# Gpank1, G patch domain and ankyrin repeat-containing protein 1 in Mus musculus

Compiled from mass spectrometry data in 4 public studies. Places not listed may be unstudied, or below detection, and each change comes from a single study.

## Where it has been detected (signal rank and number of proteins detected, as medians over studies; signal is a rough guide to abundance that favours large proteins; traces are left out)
* hepatoma cells  #5500 of 8600 (1 study)

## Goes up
* late G1 (high phospho-Rb) vs G0/early G1 (low phospho-Rb) [activated OT-1 CD8 T cells expanded in culture from mouse lymph nodes, fixed and sorted by cell cycle phase]: 1.7-fold (n=3)
* CD3/CD28 stimulation for 48 h vs not stimulated, Foxk1 knockout [CD8+ T cells from wild-type mice]: 1.8-fold (n=4)

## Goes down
* TLR9 ligand added vs none, in wild-type B cells stimulated with anti-IgM and anti-CD40 [splenic CD23+ B cells from mice, purified and stimulated in vitro]: 1.4-fold (n=4)
* TLR9 ligand added vs none, in Rock1 knockout B cells stimulated with anti-IgM and anti-CD40 [splenic CD23+ B cells from mice, purified and stimulated in vitro]: 1.4-fold (n=4)